**mcu (Calcium uniporter protein) in Xenopus tropicalis [A0A6I8SHG3]**

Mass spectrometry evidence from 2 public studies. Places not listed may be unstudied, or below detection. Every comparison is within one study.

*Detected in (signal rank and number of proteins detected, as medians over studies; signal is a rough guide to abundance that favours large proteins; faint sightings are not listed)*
  embryo; #810 of 1900 (1 study)
  back skin; #1000 of 2100 (1 study)
  toe tip; #1300 of 2300 (1 study)
  toe tip with claw; #1300 of 2100 (1 study)